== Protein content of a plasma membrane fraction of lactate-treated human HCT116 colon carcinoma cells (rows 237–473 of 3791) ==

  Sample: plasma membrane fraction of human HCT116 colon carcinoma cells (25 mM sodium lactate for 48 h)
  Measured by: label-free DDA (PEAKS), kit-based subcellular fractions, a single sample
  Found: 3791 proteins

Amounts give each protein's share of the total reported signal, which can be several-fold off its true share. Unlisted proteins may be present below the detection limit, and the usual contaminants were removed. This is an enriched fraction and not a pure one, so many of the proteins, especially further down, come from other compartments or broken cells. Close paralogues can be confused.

Gene name,Accession,Description,Share (ppm),Known location
EPHA2,P29317,Ephrin type-A receptor 2,840,cell membrane and cell projection
CALU,O43852,Calumenin,830,endoplasmic reticulum and Golgi
STIP1,P31948,Stress-induced-phosphoprotein 1,820,cytoplasm and nucleus
LIMA1,Q9UHB6,LIM domain and actin-binding protein 1,820,cytoplasm and cell junction
HNRNPL,P14866,Heterogeneous nuclear ribonucleoprotein L,820,nucleus and nucleoplasm
DYNC1H1,Q14204,Cytoplasmic dynein 1 heavy chain 1,820,cytoplasm and cytoskeleton
CTSD,P07339,Cathepsin D,810,lysosome and melanosome
NDRG1,Q92597,Protein NDRG1,800,cytoplasm and cytosol
RPL23A,P62750,Large ribosomal subunit protein uL23,800,cytoplasm and nucleus
ATP6V1B2,P21281,"V-type proton ATPase subunit B, brain isoform",790,apical cell membrane and melanosome
VDAC3,Q9Y277,Non-selective voltage-gated ion channel VDAC3,790,mitochondrion and membrane
TRAP1,Q12931,"Heat shock protein 75 kDa, mitochondrial",790,mitochondrion
MYO6,Q9UM54,Unconventional myosin-VI,790,Golgi and nucleus
RPL10,P27635,Large ribosomal subunit protein uL16,780,cytoplasm
HLA-A,P04439,"HLA class I histocompatibility antigen, A alpha chain",770,cell membrane and endoplasmic reticulum
CSE1L,P55060,Exportin-2,770,cytoplasm and nucleus
RPL9,P32969,Large ribosomal subunit protein uL6,760,cytoplasm
RPL15,P61313,Large ribosomal subunit protein eL15,760,cytoplasm
SYNCRIP,O60506,Heterogeneous nuclear ribonucleoprotein Q,760,cytoplasm and microsome
SERBP1,Q8NC51,SERPINE1 mRNA-binding protein 1,760,cytoplasm and nucleus
RPL23,P62829,Large ribosomal subunit protein uL14,750,cytoplasm
GSTP1,P09211,Glutathione S-transferase P,750,cytoplasm and mitochondrion
SEPTIN7,Q16181,Septin-7,750,cytoplasm and chromosome
COX5B,P10606,"Cytochrome c oxidase subunit 5B, mitochondrial",750,mitochondrion
IMMT,Q16891,MICOS complex subunit MIC60,750,mitochondrion
RPL27,P61353,Large ribosomal subunit protein eL27,750,cytoplasm and cytosol
CYB5R3,P00387,NADH-cytochrome b5 reductase 3,750,endoplasmic reticulum and mitochondrion
RAN,P62826,GTP-binding nuclear protein Ran,750,nucleus and cytoplasm
GNG5,P63218,Guanine nucleotide-binding protein G(I)/G(S)/G(O) subunit gamma-5,740,cell membrane
CD59,P13987,CD59 glycoprotein,740,cell membrane and secreted
VAT1,Q99536,Synaptic vesicle membrane protein VAT-1 homolog,740,cytoplasm and mitochondrion
CDC42,P60953,Cell division control protein 42 homolog,740,cell membrane and cytoplasm
TMED10,P49755,Transmembrane emp24 domain-containing protein 10,730,endoplasmic reticulum and Golgi
ATP5F1D,P30049,"ATP synthase F(1) complex subunit delta, mitochondrial",730,mitochondrion
CAP1,Q01518,Adenylyl cyclase-associated protein 1,730,cell membrane
RPL38,P63173,Large ribosomal subunit protein eL38,720,cytoplasm
SYPL1,Q16563,Synaptophysin-like protein 1,720,cytoplasmic vesicle membrane and melanosome
SCD,O00767,Stearoyl-CoA desaturase,720,endoplasmic reticulum
ATP6V1A,P38606,V-type proton ATPase catalytic subunit A,720,cytoplasm and cytosol
S100A16,Q96FQ6,Protein S100-A16,720,nucleus and nucleolus
GNAS,Q5JWF2,Guanine nucleotide-binding protein G(s) subunit alpha isoforms XLas,720,cell membrane and apical cell membrane
CLIC1,O00299,Chloride intracellular channel protein 1,720,nucleus and cytoplasm
PDCD6IP,Q8WUM4,Programmed cell death 6-interacting protein,720,cytoplasm and cytosol
ATP5PB,P24539,"ATP synthase peripheral stalk subunit b, mitochondrial",710,mitochondrion
YWHAB,P31946,14-3-3 protein beta/alpha,710,cytoplasm and melanosome
GSN,P06396,Gelsolin,710,cytoplasm and cytoskeleton
SDCBP,O00560,Syntenin-1,710,cell junction and focal adhesion
PCBP1,Q15365,Poly(rC)-binding protein 1,710,nucleus and cytoplasm
HEXB,P07686,Beta-hexosaminidase subunit beta,700,lysosome and cytoplasmic vesicle
DHX9,Q08211,ATP-dependent RNA helicase A,700,nucleus and nucleoplasm
PA2G4,Q9UQ80,Proliferation-associated protein 2G4,700,cytoplasm and nucleus
PAICS,P22234,Bifunctional phosphoribosylaminoimidazole carboxylase/phosphoribosylaminoimidazole succinocarboxamide synthetase,680,
CPOX,P36551,"Oxygen-dependent coproporphyrinogen-III oxidase, mitochondrial",680,mitochondrion
RUVBL1,Q9Y265,RuvB-like 1,680,nucleus and nucleoplasm
SPCS2,Q15005,Signal peptidase complex subunit 2,670,endoplasmic reticulum
CAT,P04040,Catalase,670,peroxisome
PLS3,P13797,Plastin-3,670,cytoplasm
CAND1,Q86VP6,Cullin-associated NEDD8-dissociated protein 1,670,cytoplasm and nucleus
TOMM40,O96008,Mitochondrial import receptor subunit TOM40 homolog,670,mitochondrion
ADAM10,O14672,Disintegrin and metalloproteinase domain-containing protein 10,660,cell membrane and Golgi
DDX5,P17844,Probable ATP-dependent RNA helicase DDX5,660,nucleus and nucleolus
CKAP4,Q07065,Cytoskeleton-associated protein 4,660,endoplasmic reticulum and cell membrane
RPS4X,P62701,"Small ribosomal subunit protein eS4, X isoform",660,cytoplasm and nucleus
RPS3A,P61247,Small ribosomal subunit protein eS1,660,cytoplasm and nucleus
SFN,P31947,14-3-3 protein sigma,650,cytoplasm and nucleus
TPM3,P06753,Tropomyosin alpha-3 chain,650,cytoplasm and cytoskeleton
PLCB3,Q01970,"1-phosphatidylinositol 4,5-bisphosphate phosphodiesterase beta-3",650,cytoplasm and membrane
IGF2R,P11717,Cation-independent mannose-6-phosphate receptor,650,Golgi and endosome membrane
IPO5,O00410,Importin-5,640,cytoplasm and nucleus
MT-CO2,P00403,Cytochrome c oxidase subunit 2,640,mitochondrion
AP2A1,O95782,AP-2 complex subunit alpha-1,640,cell membrane and membrane
ATP5F1C,P36542,"ATP synthase F(1) complex subunit gamma, mitochondrial",630,mitochondrion
SND1,Q7KZF4,Staphylococcal nuclease domain-containing protein 1,630,cytoplasm and nucleus
RPL32,P62910,Large ribosomal subunit protein eL32,630,cytoplasm
ITGAV,P06756,Integrin alpha-V,630,cell membrane and cell junction
GCN1,Q92616,Stalled ribosome sensor GCN1,630,cytoplasm
HNRNPD,Q14103,Heterogeneous nuclear ribonucleoprotein D0,620,nucleus and cytoplasm
RPL13A,P40429,Large ribosomal subunit protein uL13,620,cytoplasm
TOP1,P11387,DNA topoisomerase 1,620,nucleus and nucleolus
ATP2B1,P20020,Plasma membrane calcium-transporting ATPase 1,620,cell membrane and basolateral cell membrane
RPS2,P15880,Small ribosomal subunit protein uS5,610,cytoplasm and nucleus
TM9SF2,Q99805,Transmembrane 9 superfamily member 2,610,endosome membrane and Golgi
TRIM72,Q6ZMU5,Tripartite motif-containing protein 72,600,cell membrane and sarcolemma
MARCKSL1,P49006,MARCKS-related protein,600,cytoplasm and cytoskeleton
MYO1D,O94832,Unconventional myosin-Id,590,cytoplasm and perikaryon
RRBP1,Q9P2E9,Ribosome-binding protein 1,590,endoplasmic reticulum
HMGB1,P09429,High mobility group protein B1,590,nucleus and chromosome
SPTAN1,Q13813,"Spectrin alpha chain, non-erythrocytic 1",590,cytoplasm and cytoskeleton
CYC1,P08574,"Cytochrome c1, heme protein, mitochondrial",590,mitochondrion
EEF1D,P29692,Elongation factor 1-delta,580,nucleus
H3C15,Q71DI3,Histone H3.2,570,nucleus and chromosome
DCBLD2,Q96PD2,"Discoidin, CUB and LCCL domain-containing protein 2",570,membrane
RPS6,P62753,Small ribosomal subunit protein eS6,570,cytoplasm and nucleus
TXN,P10599,Thioredoxin,570,nucleus and cytoplasm
LMAN1,P49257,Protein ERGIC-53,570,endoplasmic reticulum and Golgi
PCYOX1,Q9UHG3,Prenylcysteine oxidase 1,570,lysosome
SUPT16H,Q9Y5B9,FACT complex subunit SPT16,560,nucleus and chromosome
CORO1C,Q9ULV4,Coronin-1C,560,cell membrane and cell projection
HMGA1,P17096,High mobility group protein HMG-I/HMG-Y,560,nucleus and chromosome
COX6B1,P14854,Cytochrome c oxidase subunit 6B1,560,mitochondrion
ESYT1,Q9BSJ8,Extended synaptotagmin-1,560,endoplasmic reticulum and cell membrane
HADHA,P40939,"Trifunctional enzyme subunit alpha, mitochondrial",560,mitochondrion
HSD17B12,Q53GQ0,Very-long-chain 3-oxoacyl-CoA reductase,550,endoplasmic reticulum
MTAP,Q13126,S-methyl-5'-thioadenosine phosphorylase,550,cytoplasm and nucleus
RPL27A,P46776,Large ribosomal subunit protein uL15,540,cytoplasm
ABCC1,P33527,Multidrug resistance-associated protein 1,540,cell membrane and basolateral cell membrane
STOML2,Q9UJZ1,"Stomatin-like protein 2, mitochondrial",540,cell membrane and mitochondrion
NPC1,O15118,NPC intracellular cholesterol transporter 1,540,late endosome membrane and lysosome
RDX,P35241,Radixin,540,cell membrane and cytoplasm
LMNA,P02545,Prelamin-A/C,530,nucleus and nucleoplasm
FABP5,Q01469,Fatty acid-binding protein 5,530,cytoplasm and nucleus
ADGRE5,P48960,Adhesion G protein-coupled receptor E5,530,cell membrane and secreted
GPD2,P43304,"Glycerol-3-phosphate dehydrogenase, mitochondrial",530,mitochondrion
RPL22,P35268,Large ribosomal subunit protein eL22,530,cytoplasm
RPS11,P62280,Small ribosomal subunit protein uS17,520,cytoplasm and nucleus
RPL24,P83731,Large ribosomal subunit protein eL24,520,cytoplasm
KHDRBS1,Q07666,"KH domain-containing, RNA-binding, signal transduction-associated protein 1",520,nucleus and cytoplasm
ERP29,P30040,Endoplasmic reticulum resident protein 29,520,endoplasmic reticulum and melanosome
SSRP1,Q08945,FACT complex subunit SSRP1,520,nucleus and nucleolus
EWSR1,Q01844,RNA-binding protein EWS,520,nucleus and cytoplasm
S100A4,P26447,Protein S100-A4,520,secreted and nucleus
DDX3X,O00571,ATP-dependent RNA helicase DDX3X,520,cell membrane and nucleus
ALYREF,Q86V81,THO complex subunit 4,510,nucleus and cytoplasm
ILF3,Q12906,Interleukin enhancer-binding factor 3,510,nucleus and nucleolus
GNG12,Q9UBI6,Guanine nucleotide-binding protein G(I)/G(S)/G(O) subunit gamma-12,510,cell membrane
RPS26,P62854,Small ribosomal subunit protein eS26,500,cytoplasm and cytosol
HSPA4,P34932,Heat shock 70 kDa protein 4,500,cytoplasm
MTDH,Q86UE4,Protein LYRIC,500,endoplasmic reticulum and nucleus
VARS1,P26640,Valine--tRNA ligase,500,
TPP1,O14773,Tripeptidyl-peptidase 1,500,lysosome and melanosome
AGPS,O00116,"Alkyldihydroxyacetonephosphate synthase, peroxisomal",500,peroxisome
CAPN1,P07384,Calpain-1 catalytic subunit,500,cytoplasm and cell membrane
PTMA,P06454,Prothymosin alpha,490,nucleus
UQCRH,P07919,"Cytochrome b-c1 complex subunit 6, mitochondrial",490,mitochondrion
RPL11,P62913,Large ribosomal subunit protein uL5,490,nucleus and nucleolus
CLIC4,Q9Y696,Chloride intracellular channel protein 4,490,cytoplasm and cytoskeleton
PGRMC1,O00264,Membrane-associated progesterone receptor component 1,490,microsome membrane and smooth endoplasmic reticulum membrane
NT5E,P21589,5'-nucleotidase,490,cell membrane
RPS9,P46781,Small ribosomal subunit protein uS4,490,cytoplasm and nucleus
RUVBL2,Q9Y230,RuvB-like 2,490,nucleus and nucleoplasm
SFXN1,Q9H9B4,Sideroflexin-1,490,mitochondrion
HNRNPC,P07910,Heterogeneous nuclear ribonucleoproteins C1/C2,490,nucleus
GNA13,Q14344,Guanine nucleotide-binding protein subunit alpha-13,490,cell membrane and melanosome
ILF2,Q12905,Interleukin enhancer-binding factor 2,480,nucleus and nucleolus
DSC2,Q02487,Desmocollin-2,480,cell membrane and cell junction
SET,Q01105,Protein SET,480,cytoplasm and cytosol
STOM,P27105,Stomatin,480,cell membrane and cytoplasm
CAPZB,P47756,F-actin-capping protein subunit beta,480,cytoplasm and cytoskeleton
MARCKS,P29966,Myristoylated alanine-rich C-kinase substrate,480,cell membrane and cytoplasm
XPO1,O14980,Exportin-1,480,cytoplasm and nucleus
ACSL3,O95573,Fatty acid CoA ligase Acsl3,480,mitochondrion and peroxisome
SLC7A5,Q01650,Large neutral amino acids transporter small subunit 1,470,apical cell membrane and cell membrane
PCBP2,Q15366,Poly(rC)-binding protein 2,470,nucleus and cytoplasm
NME2,P22392,Nucleoside diphosphate kinase B,470,cytoplasm and cell projection
RPL35,P42766,Large ribosomal subunit protein uL29,470,cytoplasm
LSR,Q86X29,Lipolysis-stimulated lipoprotein receptor,470,cell membrane and cell junction
SCRIB,Q14160,Protein scribble homolog,470,cell membrane and cell junction
VCL,P18206,Vinculin,470,cell membrane and cell junction
COX4I1,P13073,"Cytochrome c oxidase subunit 4 isoform 1, mitochondrial",460,mitochondrion
UGGT1,Q9NYU2,UDP-glucose:glycoprotein glucosyltransferase 1,460,endoplasmic reticulum
UBAP2L,Q14157,Ubiquitin-associated protein 2-like,460,nucleus and chromosome
ATP5PO,P48047,"ATP synthase peripheral stalk subunit OSCP, mitochondrial",460,mitochondrion
ARHGDIA,P52565,Rho GDP-dissociation inhibitor 1,460,cytoplasm
SMPDL3B,Q92485,Acid sphingomyelinase-like phosphodiesterase 3b,450,secreted and cell membrane
CAPZA1,P52907,F-actin-capping protein subunit alpha-1,450,cytoplasm and cytoskeleton
ACTR3,P61158,Actin-related protein 3,450,cytoplasm and cytoskeleton
PTPRF,P10586,Receptor-type tyrosine-protein phosphatase F,450,membrane
CHMP4B,Q9H444,Charged multivesicular body protein 4b,450,cytoplasm and cytosol
NSF,P46459,Vesicle-fusing ATPase,450,cytoplasm
RPL18A,Q02543,Large ribosomal subunit protein eL20,450,cytoplasm
RPL19,P84098,Large ribosomal subunit protein eL19,450,cytoplasm
PRDX6,P30041,Peroxiredoxin-6,440,cytoplasm and lysosome
COPA,P53621,Coatomer subunit alpha,440,cytoplasm and Golgi
CACYBP,Q9HB71,Calcyclin-binding protein,440,nucleus and cytoplasm
GBA1,P04062,Lysosomal acid glucosylceramidase,440,lysosome
CD276,Q5ZPR3,CD276 antigen,440,membrane
ATP5PF,P18859,"ATP synthase peripheral stalk subunit F6, mitochondrial",440,mitochondrion
CAPNS1,P04632,Calpain small subunit 1,440,cytoplasm and cell membrane
RPL22L1,Q6P5R6,Ribosomal protein eL22-like,440,
DDX17,Q92841,Probable ATP-dependent RNA helicase DDX17,440,nucleus and nucleolus
HNRNPA3,P51991,Heterogeneous nuclear ribonucleoprotein A3,440,nucleus
PTGES3,Q15185,Prostaglandin E synthase 3,430,cytoplasm
EIF2S1,P05198,Eukaryotic translation initiation factor 2 subunit 1,430,cytoplasm and stress granule
NPEPPS,P55786,Puromycin-sensitive aminopeptidase,430,cytoplasm and cytosol
FUS,P35637,RNA-binding protein FUS,430,nucleus
GPRC5C,Q9NQ84,G-protein coupled receptor family C group 5 member C,430,cell membrane and cytoplasmic vesicle membrane
CTSB,P07858,Cathepsin B,430,lysosome and melanosome
RPS10,P46783,Small ribosomal subunit protein eS10,430,cytoplasm and nucleus
BTF3,P20290,Transcription factor BTF3,430,cytoplasm and nucleus
DDX1,Q92499,ATP-dependent RNA helicase DDX1,430,nucleus and cytoplasm
ARF6,P62330,ADP-ribosylation factor 6,430,cytoplasm and cytosol
LAMTOR1,Q6IAA8,Ragulator complex protein LAMTOR1,420,lysosome and late endosome membrane
RPS14,P62263,Small ribosomal subunit protein uS11,420,cytoplasm and nucleus
LAMTOR5,O43504,Ragulator complex protein LAMTOR5,420,lysosome and cytoplasm
RPS15,P62841,Small ribosomal subunit protein uS19,420,cytoplasm
APEH,P13798,Acylamino-acid-releasing enzyme,420,cytoplasm
CLTA,P09496,Clathrin light chain A,420,cytoplasmic vesicle membrane and membrane
RPL30,P62888,Large ribosomal subunit protein eL30,420,cytoplasm
RPS5,P46782,Small ribosomal subunit protein uS7,410,cytoplasm and nucleus
DDX21,Q9NR30,Nucleolar RNA helicase 2,410,nucleus and nucleolus
PARK7,Q99497,Parkinson disease protein 7,410,cell membrane and cytoplasm
PTGFRN,Q9P2B2,Prostaglandin F2 receptor negative regulator,410,endoplasmic reticulum and Golgi
RAB14,P61106,Ras-related protein Rab-14,410,recycling endosome and early endosome membrane
RPL31,P62899,Large ribosomal subunit protein eL31,410,cytoplasm
SEC61A1,P61619,Protein transport protein Sec61 subunit alpha isoform 1,410,endoplasmic reticulum
NAP1L1,P55209,Nucleosome assembly protein 1-like 1,410,nucleus and melanosome
KITLG,P21583,Kit ligand,410,cell membrane and cytoplasm
ACLY,P53396,ATP-citrate synthase,410,cytoplasm and cytosol
RPS17,P08708,Small ribosomal subunit protein eS17,400,cytoplasm and nucleus
PLP2,Q04941,Proteolipid protein 2,400,membrane
BAIAP2,Q9UQB8,BAR/IMD domain-containing adapter protein 2,400,cytoplasm and membrane
H3C1,P68431,Histone H3.1,400,nucleus and chromosome
MAP4,P27816,Microtubule-associated protein 4,400,cytoplasm and cytoskeleton
KHSRP,Q92945,Far upstream element-binding protein 2,400,nucleus and cytoplasm
AHCY,P23526,Adenosylhomocysteinase,400,cytoplasm and melanosome
CXADR,P78310,Coxsackievirus and adenovirus receptor,400,cell membrane and basolateral cell membrane
TPM4,P67936,Tropomyosin alpha-4 chain,400,cytoplasm and cytoskeleton
DHCR24,Q15392,Delta(24)-sterol reductase,390,endoplasmic reticulum and Golgi
SCARB1,Q8WTV0,Scavenger receptor class B member 1,390,cell membrane and membrane
AP1B1,Q10567,AP-1 complex subunit beta-1,390,Golgi and cytoplasmic vesicle
RANBP1,P43487,Ran-specific GTPase-activating protein,390,
NPC2,P61916,NPC intracellular cholesterol transporter 2,390,secreted and endoplasmic reticulum
EPHX1,P07099,Epoxide hydrolase 1,390,microsome membrane and endoplasmic reticulum
GART,P22102,Trifunctional purine biosynthetic protein adenosine-3,390,
SYT1,P21579,Synaptotagmin-1,380,cytoplasmic vesicle and secretory vesicle membrane
FXR1,P51114,RNA-binding protein FXR1,380,cytoplasm and cytoplasmic ribonucleoprotein granule
EIF3A,Q14152,Eukaryotic translation initiation factor 3 subunit A,380,cytoplasm
RPL26,P61254,Large ribosomal subunit protein uL24,380,cytoplasm
TJP1,Q07157,Tight junction protein 1,380,cell membrane and cell junction
PPA1,Q15181,Inorganic pyrophosphatase,380,cytoplasm
RPS13,P62277,Small ribosomal subunit protein uS15,380,cytoplasm and nucleus
SPTBN1,Q01082,"Spectrin beta chain, non-erythrocytic 1",380,cytoplasm and cytoskeleton
RPS19,P39019,Small ribosomal subunit protein eS19,370,cytoplasm and nucleus
SEPTIN11,Q9NVA2,Septin-11,370,cytoplasm and cytoskeleton
ERO1A,Q96HE7,ERO1-like protein alpha,370,endoplasmic reticulum and Golgi
PYCR1,P32322,"Pyrroline-5-carboxylate reductase 1, mitochondrial",370,mitochondrion
GNA11,P29992,Guanine nucleotide-binding protein subunit alpha-11,370,cell membrane and cytoplasm